# C-type lectin domain-containing protein (FREM1), Gallus gallus [F1P5W0]

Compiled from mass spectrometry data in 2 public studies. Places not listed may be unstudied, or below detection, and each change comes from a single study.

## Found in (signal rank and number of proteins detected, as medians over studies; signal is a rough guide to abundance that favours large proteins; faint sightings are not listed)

  liver | no. 2200 of 5300 (1 study)

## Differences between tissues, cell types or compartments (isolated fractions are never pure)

  Gallus gallus embryo cells; migrasomes (collagen) vs cell body: 2.9x higher (n=3)
  Gallus gallus embryo cells; migrasomes (trypsin) vs cell body: 2.6x higher (n=2)